Epsin-3 (Epn3), Mus musculus [Q91W69]

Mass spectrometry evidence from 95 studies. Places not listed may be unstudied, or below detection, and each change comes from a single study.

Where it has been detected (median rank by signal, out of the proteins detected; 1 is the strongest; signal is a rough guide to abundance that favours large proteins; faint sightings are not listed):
* glomeruli; no. 1100 of 9700 (1 study)
* podocytes; no. 720 of 3500 (1 study)
* kidney glomerulus; no. 1800 of 8800 (1 study)
* brain endothelial cells; no. 1700 of 5500 (3 studies, 990 to 2400)
* iKras PDAC cells; no. 1800 of 5100 (1 study)
* glomerulus; no. 2000 of 6100 (3 studies, 1300 to 2500)
* renal proximal tubule cells; no. 1300 of 2000 (1 study)
* saliva; no. 1600 of 2700 (1 study)
* brain; no. 2400 of 5900 (7 studies, 1400 to 5500)
* striatum; no. 2600 of 7200 (2 studies, 1600 to 3700)
* pancreatic cancer cells; no. 2600 of 7100 (1 study)
* pancreatic cancer organoids; no. 2200 of 5100 (1 study)
* lung; no. 2400 of 5000 (15 studies, middle half 2000 to 2900)
* glomerular endothelial cells; no. 2200 of 4000 (1 study)
* microglia; no. 2600 of 5500 (4 studies, 1800 to 3300)
* blastocyst; no. 2400 of 4300 (2 studies, 2200 to 2500)
* stomach; no. 3200 of 7700 (3 studies, 3100 to 5600)
* cerebellum; no. 3100 of 6900 (3 studies, 2400 to 4100)
* gastric epithelial cells; no. 2500 of 4400 (1 study)
* alveolar type 2 cells; no. 2300 of 3700 (1 study)
* paw skin; no. 3200 of 6900 (2 studies, 3100 to 3300)
* hepatoma cells; no. 3700 of 8600 (1 study)
* retina; no. 2400 of 3800 (2 studies, 2000 to 2900)
* ovary; no. 3600 of 7900 (1 study)
* mesangial cells; no. 2400 of 3500 (1 study)
* mIMCD3 cells; no. 3100 of 5400 (1 study)
* colon; no. 4000 of 8800 (3 studies, 3300 to 4100)
* heart left ventricle; no. 3100 of 5100 (1 study)
* kidney tubules; no. 3700 of 6600 (1 study)
* kidney; no. 3700 of 6300 (12 studies, middle half 3300 to 4000)
* liver; no. 3600 of 6000 (3 studies, 3500 to 4100)
* small cell lung cancer cells; no. 3600 of 5700 (1 study)
* dorsal root ganglion; no. 4500 of 8800 (2 studies, 3400 to 5700)
* embryonic stem cells; no. 4200 of 7200 (1 study)
* lung fibroblasts; no. 4300 of 7100 (1 study)
* colon epithelial cells; no. 4300 of 7300 (2 studies, 3700 to 5000)
* LM3 cells; no. 3900 of 5800 (1 study)
* testis; no. 4800 of 8900 (2 studies, 4700 to 4900)
* colon epithelium (Mus musculus with Citrobacter rodentium); no. 4300 of 6300 (1 study)
* embryonic fibroblasts; no. 4900 of 8000 (4 studies, 4400 to 5600)

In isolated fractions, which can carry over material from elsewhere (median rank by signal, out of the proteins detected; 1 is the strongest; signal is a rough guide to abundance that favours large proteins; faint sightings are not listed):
* striatum, synaptosomes; no. 1600 of 7800 (1 study)

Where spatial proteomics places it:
* plasma membrane (UniProt gives cytoplasm and cell cortex); liver

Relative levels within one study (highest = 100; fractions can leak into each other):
* podocytes 100, glomerular endothelial cells 13, mesangial cells 12
* paw skin 100, dorsal root ganglion 94, dorsal spinal cord 38, sciatic nerve 38
* cerebellum 100, septum 67, striatum 65, tectum 55, down to olfactory bulb 5

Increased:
* primary B cells from mouse lymph nodes; activated vs naive: quantified only in Activated control (n=3)
* tibial bone marrow of adult male C57BL/6JCrl mice; adenine-induced chronic kidney disease vs control diet, both vehicle-treated: 4.3x (n=5)
* cultured Kras-driven mouse cancer cells (PMXS vector control line); 24 h starvation vs untreated: 1.4x (n=3)
* EpCAM+ colonic epithelial cells sorted from distal colon of C57BL/6 mice; wild-type C. rodentium-attached cells (6 dpi) vs uninfected: 1.4x (n=3)
* hearts of mice; Rbm20-R636Q homozygous (DCM) vs wild type, both given PBS: 1.6x (n=4)
* back skin of adult mice; imiquimod with vehicle gel vs vehicle gel only: 1.9x (n=6)
* spleen of C57BL/6J mice; 4 weeks vs 1 week of age: 2.1x (n=10)

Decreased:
* B cells purified from lymph nodes of adult C57BL/6 mice; anti-IgM (40 h) vs naive: 1.6x (n=3)
* B cells purified from lymph nodes of adult C57BL/6 mice; anti-IgM + anti-CD40 (40 h) vs naive: 2.2x (n=3)
* B cells purified from lymph nodes of adult C57BL/6 mice; anti-IgM + anti-CD40 + IL-4 (40 h) vs naive: 1.7x (n=3)
* mouse embryonic stem cells (E14TG2a) differentiated towards epiblast-like cells; 72 h of epiblast-like cell induction vs untreated: 1.7x (n=4)
* cultured mouse keratinocytes co-cultured with dermal fibroblasts; Foxn1 overexpression vs GFP control, both in normoxia: 1.8x
* cultured mouse keratinocytes co-cultured with dermal fibroblasts; Foxn1 overexpression vs GFP control, both in hypoxia: 2x
* primary hepatocytes isolated from liver of adult male C57BL/6NTac mice and 2D-cultured vs liver of adult male C57BL/6NTac mice; 24 h 2D culture of primary hepatocytes vs whole liver: quantified only in Liver (n=8)
* sciatic nerve of 4-week-old male mice; spared nerve injury vs sham surgery, 14 days after: 2x (n=6)
* back skin of adult mice; cligosiban vs vehicle gel, both with imiquimod: 1.7x (n=6)
* back skin of adult mice; anti-IL-17RA antibody vs vehicle gel, both with imiquimod: 1.6x (n=6)
* tears of adult female mice; corneal abrasion (18 h) vs basal, in Pax6+/+ mice: 2x (n=5)

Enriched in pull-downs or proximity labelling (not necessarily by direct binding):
* anti-AP-2 alpha and control IgG immunoprecipitates from cerebellum of 8-week-old wild-type mice; AP-2 alpha immunoprecipitation vs control IgG immunoprecipitation: quantified only in AP-2 alpha IP (n=4)

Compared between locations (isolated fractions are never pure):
* Mus musculus; isolated brain endothelial cells vs full brain tissue: 7.4x higher (n=4)
* Mus musculus; cerebellum vs frontal cortex: 5.9x higher (n=8)
* Mus musculus; dorsal spinal cord vs dorsal root ganglia: 2.4x lower (n=6)
* Mus musculus; podocytes vs endothelial cells: 7.8x higher (n=5)

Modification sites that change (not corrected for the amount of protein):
* S172 phosphorylation (Q91W69): hearts of 15-week-old male FVB mice; ErbB2 knock-in with ERRα knockout vs wild type: 1.9x lower (n=5)
* S175 phosphorylation (Q91W69): quiescent primary lung fibroblasts from mice, grown to confluence in culture; 32 °C vs 37 °C, both in 350 mOsm/l medium: 1.6x higher (n=2)
* S175 phosphorylation (Q91W69): mouse NMuMG mammary epithelial cells stably expressing the indicated construct; Fgfr2 lacking exon 18 overexpression vs GFP: quantified only in GFP control (n=4)
* S257 phosphorylation (Q91W69): quiescent primary lung fibroblasts from mice, grown to confluence in culture; 32 °C vs 37 °C, both in 350 mOsm/l medium: 1.5x higher (n=2)
* S387 phosphorylation (Q91W69): mouse NMuMG mammary epithelial cells stably expressing the indicated construct; Fgfr2 lacking exon 18 overexpression vs GFP: 2x lower (n=4)
* T494 phosphorylation (Q91W69): ULK1/ULK2 double knockout mouse embryonic fibroblasts; HBSS starvation (1 h) vs fed DMEM, in ULK1-re-expressing cells: 1.8x higher (n=5)
* T494 phosphorylation (Q91W69): mouse NMuMG mammary epithelial cells stably expressing the indicated construct; Fgfr2 lacking exon 18 overexpression vs GFP: 3.1x lower (n=4)
* T494 phosphorylation (Q91W69): mouse NMuMG mammary epithelial cells stably expressing the indicated construct; Fgfr2 lacking exon 18 vs full-length Fgfr2: 2.2x lower (n=4)
* Y179 phosphotyrosine (Q91W69): mouse NMuMG mammary epithelial cells stably expressing the indicated construct; Fgfr2 lacking exon 18 vs full-length Fgfr2: 2x lower (n=3)